Uncharacterized serine-rich protein C11G7.01 (SPAC11G7.01), Schizosaccharomyces pombe

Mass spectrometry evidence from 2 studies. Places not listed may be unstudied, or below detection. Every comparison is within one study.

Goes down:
  Schizosaccharomyces pombe whole-cell lysates; phosphate-free medium for 12 h vs before starvation: 1.8×
  Schizosaccharomyces pombe whole-cell lysates; phosphate-free medium for 24 h vs before starvation: 2.2×
  culture medium of Schizosaccharomyces pombe cells grown in defined synthetic medium for 12 h; phosphate starvation for 12 h vs phosphate-replete medium: 2.8× (n=3)